## COX4I1 Cytochrome c oxidase subunit 4I1, Canis lupus

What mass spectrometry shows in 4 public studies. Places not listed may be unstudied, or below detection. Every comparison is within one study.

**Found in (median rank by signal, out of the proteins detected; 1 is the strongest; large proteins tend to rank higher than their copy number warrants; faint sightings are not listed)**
endothelial colony-forming cells	no. 420 of 7200 (1 study)
MDCK cells (Canis lupus familiaris with Influenza A virus)	no. 300 of 1300 (1 study)
SI-6 cells (Canis lupus familiaris with Influenza A virus)	no. 310 of 1300 (1 study)

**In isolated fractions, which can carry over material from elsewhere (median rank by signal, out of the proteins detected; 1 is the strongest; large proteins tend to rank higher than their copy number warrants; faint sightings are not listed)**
cecum, mucus	no. 56 of 2700 (1 study)
distal colon, mucus	no. 86 of 3600 (1 study)
proximal colon, mucus	no. 96 of 3200 (1 study)
duodenum, mucus	no. 120 of 3300 (1 study)
jejunum, mucus	no. 140 of 3500 (1 study)
ileum, mucus	no. 170 of 3100 (1 study)

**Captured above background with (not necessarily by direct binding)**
claudin 10b pull-down vs GFP alone [anti-GFP pull-downs from MDCK-C7 cells expressing tagged human claudins or GFP]: 3-fold (n=4)
claudin 12 pull-down vs GFP alone [anti-GFP pull-downs from MDCK-C7 cells expressing tagged human claudins or GFP]: 2.4-fold (n=4)
claudin 15 pull-down vs GFP alone [anti-GFP pull-downs from MDCK-C7 cells expressing tagged human claudins or GFP]: 3.4-fold (n=4)